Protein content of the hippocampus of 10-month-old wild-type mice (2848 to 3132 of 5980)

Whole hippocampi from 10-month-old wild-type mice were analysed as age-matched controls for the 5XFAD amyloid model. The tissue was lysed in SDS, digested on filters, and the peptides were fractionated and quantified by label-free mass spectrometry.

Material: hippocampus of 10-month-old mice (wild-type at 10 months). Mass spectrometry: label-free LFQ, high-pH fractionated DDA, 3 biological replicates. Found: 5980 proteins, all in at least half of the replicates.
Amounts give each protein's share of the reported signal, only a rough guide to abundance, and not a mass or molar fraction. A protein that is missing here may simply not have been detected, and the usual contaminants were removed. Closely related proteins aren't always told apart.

| rank | gene | share (ppm) | seen in |
| --- | --- | --- | --- |
| 2848 | Itga6 | 17 | 3/3 |
| 2849 | Tsc2 | 17 | 3/3 |
| 2850 | Elmo1 | 17 | 3/3 |
| 2851 | Drap1 | 17 | 2/3 |
| 2852 | Chm | 17 | 3/3 |
| 2853 | Ubxn7 | 16 | 3/3 |
| 2854 | Kcnip4 | 16 | 3/3 |
| 2855 | Sbds | 16 | 3/3 |
| 2856 | Tpbg | 16 | 3/3 |
| 2857 | Traf3 | 16 | 3/3 |
| 2858 | Ctnna3 | 16 | 3/3 |
| 2859 | Hectd1 | 16 | 3/3 |
| 2860 | Rbx1 | 16 | 3/3 |
| 2861 | Gtpbp1 | 16 | 3/3 |
| 2862 | Carm1 | 16 | 3/3 |
| 2863 | Ttc19 | 16 | 3/3 |
| 2864 | Idi1 | 16 | 3/3 |
| 2865 | Slc30a9 | 16 | 3/3 |
| 2866 | Vps25 | 16 | 3/3 |
| 2867 | Clpb | 16 | 3/3 |
| 2868 | Stat5b | 16 | 3/3 |
| 2869 | Chmp5 | 16 | 3/3 |
| 2870 | Smu1 | 16 | 3/3 |
| 2871 | Ccdc51 | 16 | 3/3 |
| 2872 | Stmn2 | 16 | 3/3 |
| 2873 | Anpep | 16 | 3/3 |
| 2874 | Prkg1 | 16 | 3/3 |
| 2875 | Hexim1 | 16 | 3/3 |
| 2876 | Znf638 | 16 | 3/3 |
| 2877 | Mboat7 | 16 | 3/3 |
| 2878 | Akap7 | 16 | 3/3 |
| 2879 | Arhgef17 | 16 | 3/3 |
| 2880 | Dock7 | 16 | 3/3 |
| 2881 | Zyg11b | 16 | 3/3 |
| 2882 | Ppp1r1a | 16 | 3/3 |
| 2883 | Cept1 | 16 | 3/3 |
| 2884 | Hsbp1 | 16 | 3/3 |
| 2885 | Lrrc8c | 16 | 3/3 |
| 2886 | Coq5 | 16 | 3/3 |
| 2887 | Pigs | 16 | 3/3 |
| 2888 | Cryzl2 | 16 | 3/3 |
| 2889 | Hdac11 | 16 | 3/3 |
| 2890 | Dpm1 | 16 | 3/3 |
| 2891 | Crocc | 16 | 3/3 |
| 2892 | Chn1 | 16 | 3/3 |
| 2893 | Papss1 | 16 | 3/3 |
| 2894 | Chmp6 | 16 | 3/3 |
| 2895 | Tubgcp2 | 16 | 3/3 |
| 2896 | Tor1aip1 | 16 | 3/3 |
| 2897 | Txnrd2 | 16 | 3/3 |
| 2898 | Coq3 | 16 | 3/3 |
| 2899 | Tbc1d17 | 16 | 3/3 |
| 2900 | Ubl4a | 16 | 3/3 |
| 2901 | Mydgf | 16 | 3/3 |
| 2902 | Ttc39c | 16 | 3/3 |
| 2903 | H1-5 | 16 | 3/3 |
| 2904 | Snrpb2 | 16 | 3/3 |
| 2905 | Dcun1d1 | 16 | 3/3 |
| 2906 | S1pr1 | 16 | 3/3 |
| 2907 | Ppp2r5b | 16 | 3/3 |
| 2908 | Pef1 | 16 | 3/3 |
| 2909 | Klhl22 | 16 | 3/3 |
| 2910 | Coq7 | 16 | 3/3 |
| 2911 | Rtn4ip1 | 16 | 3/3 |
| 2912 | Xrn2 | 16 | 3/3 |
| 2913 | Cav1 | 16 | 3/3 |
| 2914 | Rbfox2 | 16 | 3/3 |
| 2915 | Aifm3 | 16 | 3/3 |
| 2916 | Phpt1 | 16 | 3/3 |
| 2917 | Apbb1 | 16 | 3/3 |
| 2918 | Taok2 | 16 | 3/3 |
| 2919 | Ptn | 16 | 3/3 |
| 2920 | Ptms | 16 | 3/3 |
| 2921 | Tdrkh | 16 | 3/3 |
| 2922 | Rbm12 | 16 | 3/3 |
| 2923 | Dnah17 | 16 | 3/3 |
| 2924 | Pcdhac2 | 16 | 3/3 |
| 2925 | Ncoa5 | 16 | 3/3 |
| 2926 | Ssrp1 | 16 | 3/3 |
| 2927 | Naa50 | 15 | 3/3 |
| 2928 | Cacng3 | 15 | 3/3 |
| 2929 | Btf3l4 | 15 | 3/3 |
| 2930 | Fam171a2 | 15 | 3/3 |
| 2931 | Mycbp2 | 15 | 3/3 |
| 2932 | Fdxr | 15 | 3/3 |
| 2933 | Yif1b | 15 | 3/3 |
| 2934 | Pgam2 | 15 | 3/3 |
| 2935 | Reps2 | 15 | 3/3 |
| 2936 | Pcp4 | 15 | 3/3 |
| 2937 | Ppil1 | 15 | 3/3 |
| 2938 | Trappc1 | 15 | 3/3 |
| 2939 | Kifap3 | 15 | 3/3 |
| 2940 | Pik3r1 | 15 | 3/3 |
| 2941 | Arhgap12 | 15 | 3/3 |
| 2942 | Slc6a6 | 15 | 3/3 |
| 2943 | Wdr11 | 15 | 3/3 |
| 2944 | F3 | 15 | 3/3 |
| 2945 | Herc1 | 15 | 3/3 |
| 2946 | Pitpnc1 | 15 | 3/3 |
| 2947 | Ubxn1 | 15 | 3/3 |
| 2948 | Ndel1 | 15 | 3/3 |
| 2949 | Agfg2 | 15 | 3/3 |
| 2950 | Hsdl2 | 15 | 3/3 |
| 2951 | Yars2 | 15 | 3/3 |
| 2952 | Wdr82 | 15 | 3/3 |
| 2953 | Mrps9 | 15 | 3/3 |
| 2954 | Sv2c | 15 | 3/3 |
| 2955 | Acsf3 | 15 | 3/3 |
| 2956 | Hexa | 15 | 3/3 |
| 2957 | Gfer | 15 | 3/3 |
| 2958 | Cacng2 | 15 | 3/3 |
| 2959 | Ndufb2 | 15 | 3/3 |
| 2960 | Cxxc1 | 15 | 3/3 |
| 2961 | Tkfc | 15 | 3/3 |
| 2962 | Mpdu1 | 15 | 3/3 |
| 2963 | Rem2 | 15 | 3/3 |
| 2964 | Pip5k1b | 15 | 3/3 |
| 2965 | Nedd8 | 15 | 3/3 |
| 2966 | Rbm10 | 15 | 3/3 |
| 2967 | Mtmr7 | 15 | 3/3 |
| 2968 | Dag1 | 15 | 3/3 |
| 2969 | Fibp | 15 | 3/3 |
| 2970 | Pum1 | 15 | 3/3 |
| 2971 | Mmab | 15 | 3/3 |
| 2972 | Ca14 | 15 | 3/3 |
| 2973 | Tgfbi | 15 | 3/3 |
| 2974 | Pafah1b3 | 15 | 3/3 |
| 2975 | Adprs | 15 | 3/3 |
| 2976 | Spcs2 | 15 | 3/3 |
| 2977 | Abcf1 | 15 | 3/3 |
| 2978 | Urod | 15 | 3/3 |
| 2979 | Supt5h | 15 | 3/3 |
| 2980 | Rbsn | 15 | 3/3 |
| 2981 | Xkr4 | 15 | 3/3 |
| 2982 | Usp4 | 15 | 3/3 |
| 2983 | Bckdha | 15 | 3/3 |
| 2984 | Pnpla8 | 15 | 3/3 |
| 2985 | Spg7 | 15 | 3/3 |
| 2986 | Kcnj3 | 15 | 3/3 |
| 2987 | Spart | 15 | 3/3 |
| 2988 | Serpinh1 | 15 | 3/3 |
| 2989 | Fam81a | 15 | 3/3 |
| 2990 | Lrsam1 | 15 | 3/3 |
| 2991 | Ufl1 | 15 | 3/3 |
| 2992 | Nbas | 15 | 3/3 |
| 2993 | Mylk | 15 | 3/3 |
| 2994 | Setd3 | 15 | 3/3 |
| 2995 | Hspbp1 | 15 | 3/3 |
| 2996 | Slc20a2 | 15 | 3/3 |
| 2997 | Ranbp9 | 15 | 3/3 |
| 2998 | Ilk | 15 | 3/3 |
| 2999 | Efl1 | 15 | 3/3 |
| 3000 | Drg1 | 15 | 3/3 |
| 3001 | Tomm5 | 15 | 3/3 |
| 3002 | Plpp6 | 14 | 3/3 |
| 3003 | Atg101 | 14 | 3/3 |
| 3004 | Tubal3 | 14 | 2/3 |
| 3005 | C2cd4c | 14 | 3/3 |
| 3006 | Pcbp3 | 14 | 3/3 |
| 3007 | Gclm | 14 | 3/3 |
| 3008 | Txn2 | 14 | 3/3 |
| 3009 | Lrrtm1 | 14 | 3/3 |
| 3010 | Pcnp | 14 | 3/3 |
| 3011 | Washc2 | 14 | 3/3 |
| 3012 | Diaph2 | 14 | 3/3 |
| 3013 | Kidins220 | 14 | 3/3 |
| 3014 | Lztfl1 | 14 | 3/3 |
| 3015 | Ttyh3 | 14 | 3/3 |
| 3016 | Dhrs7b | 14 | 3/3 |
| 3017 | Iba57 | 14 | 3/3 |
| 3018 | Zfyve1 | 14 | 3/3 |
| 3019 | Tsc22d1 | 14 | 3/3 |
| 3020 | Pcdh9 | 14 | 3/3 |
| 3021 | Gfus | 14 | 3/3 |
| 3022 | Dock1 | 14 | 3/3 |
| 3023 | Pdgfrb | 14 | 3/3 |
| 3024 | Sel1l | 14 | 3/3 |
| 3025 | Ppif | 14 | 3/3 |
| 3026 | Cntnap5a | 14 | 3/3 |
| 3027 | Txndc17 | 14 | 3/3 |
| 3028 | Inpp5j | 14 | 3/3 |
| 3029 | Acbd3 | 14 | 3/3 |
| 3030 | Heatr5b | 14 | 3/3 |
| 3031 | Commd9 | 14 | 3/3 |
| 3032 | Seh1l | 14 | 3/3 |
| 3033 | Emc8 | 14 | 3/3 |
| 3034 | Hectd3 | 14 | 3/3 |
| 3035 | Cpeb3 | 14 | 3/3 |
| 3036 | Cnpy2 | 14 | 3/3 |
| 3037 | Scarb2 | 14 | 3/3 |
| 3038 | Mast1 | 14 | 3/3 |
| 3039 | Kcnc2 | 14 | 3/3 |
| 3040 | Msi2 | 14 | 3/3 |
| 3041 | Mtss2 | 14 | 3/3 |
| 3042 | Mia3 | 14 | 3/3 |
| 3043 | Hspa12b | 14 | 3/3 |
| 3044 | Atp11b | 14 | 3/3 |
| 3045 | Vipas39 | 14 | 3/3 |
| 3046 | Atg5 | 14 | 3/3 |
| 3047 | Nup98 | 14 | 3/3 |
| 3048 | R3hdm1 | 14 | 3/3 |
| 3049 | Ero1a | 14 | 3/3 |
| 3050 | Prps2 | 14 | 3/3 |
| 3051 | Eif2b5 | 14 | 3/3 |
| 3052 | Gh1 | 14 | 2/3 |
| 3053 | Pi4k2a | 14 | 3/3 |
| 3054 | Htatsf1 | 14 | 3/3 |
| 3055 | Tbrg4 | 14 | 3/3 |
| 3056 | Cmbl | 14 | 3/3 |
| 3057 | Trim23 | 14 | 3/3 |
| 3058 | Snw1 | 14 | 3/3 |
| 3059 | Lama2 | 14 | 3/3 |
| 3060 | Vps13d | 14 | 3/3 |
| 3061 | Clic1 | 14 | 3/3 |
| 3062 | Ampd3 | 14 | 3/3 |
| 3063 | Mrps15 | 14 | 3/3 |
| 3064 | Elp3 | 14 | 3/3 |
| 3065 | Supv3l1 | 14 | 3/3 |
| 3066 | Zeb2 | 14 | 3/3 |
| 3067 | Mvp | 14 | 3/3 |
| 3068 | Eif2b4 | 14 | 3/3 |
| 3069 | Safb2 | 14 | 3/3 |
| 3070 | Csnk1g3 | 14 | 3/3 |
| 3071 | Q91V76 | 14 | 3/3 |
| 3072 | Q8C3W1 | 14 | 3/3 |
| 3073 | Pip4p2 | 14 | 3/3 |
| 3074 | Reep1 | 14 | 3/3 |
| 3075 | Akt1 | 14 | 3/3 |
| 3076 | Trip12 | 14 | 3/3 |
| 3077 | Rabggtb | 14 | 3/3 |
| 3078 | Atg4b | 14 | 3/3 |
| 3079 | Gabrb2 | 14 | 3/3 |
| 3080 | Cbs | 14 | 3/3 |
| 3081 | Acbd6 | 13 | 3/3 |
| 3082 | Myl12b | 13 | 3/3 |
| 3083 | Ncbp1 | 13 | 3/3 |
| 3084 | Uqcc1 | 13 | 3/3 |
| 3085 | Fbxo22 | 13 | 3/3 |
| 3086 | Lpgat1 | 13 | 3/3 |
| 3087 | RtcA | 13 | 3/3 |
| 3088 | Mlycd | 13 | 3/3 |
| 3089 | Gar1 | 13 | 3/3 |
| 3090 | Cops7b | 13 | 3/3 |
| 3091 | Znf365 | 13 | 3/3 |
| 3092 | H1-1 | 13 | 3/3 |
| 3093 | Get4 | 13 | 3/3 |
| 3094 | Lamtor1 | 13 | 3/3 |
| 3095 | Psmg1 | 13 | 3/3 |
| 3096 | Plekhb1 | 13 | 3/3 |
| 3097 | Syne2 | 13 | 3/3 |
| 3098 | Pde10a | 13 | 3/3 |
| 3099 | Anp32e | 13 | 3/3 |
| 3100 | Usp47 | 13 | 3/3 |
| 3101 | Atp1a4 | 13 | 3/3 |
| 3102 | Rer1 | 13 | 3/3 |
| 3103 | Zer1 | 13 | 3/3 |
| 3104 | Fam98a | 13 | 3/3 |
| 3105 | Arpc1b | 13 | 3/3 |
| 3106 | Mtrex | 13 | 3/3 |
| 3107 | Metap1 | 13 | 3/3 |
| 3108 | Fsd1l | 13 | 3/3 |
| 3109 | Ndufaf2 | 13 | 3/3 |
| 3110 | Grcc10 | 13 | 3/3 |
| 3111 | Osbpl2 | 13 | 3/3 |
| 3112 | Gbe1 | 13 | 3/3 |
| 3113 | Lhfpl4 | 13 | 3/3 |
| 3114 | Evl | 13 | 3/3 |
| 3115 | Kpna6 | 13 | 3/3 |
| 3116 | Sugp2 | 13 | 3/3 |
| 3117 | Gprc5b | 13 | 3/3 |
| 3118 | Frmd8 | 13 | 3/3 |
| 3119 | Ptpn5 | 13 | 3/3 |
| 3120 | Ptpn1 | 13 | 3/3 |
| 3121 | Sltm | 13 | 3/3 |
| 3122 | Fam171b | 13 | 3/3 |
| 3123 | Eif2b3 | 13 | 3/3 |
| 3124 | Fam234b | 13 | 3/3 |
| 3125 | Skic3 | 13 | 3/3 |
| 3126 | Snrpc | 13 | 3/3 |
| 3127 | Timm22 | 13 | 3/3 |
| 3128 | Tmod1 | 13 | 3/3 |
| 3129 | Tomm40l | 13 | 3/3 |
| 3130 | Syt11 | 13 | 3/3 |
| 3131 | Emc3 | 13 | 3/3 |
| 3132 | Kcna4 | 13 | 3/3 |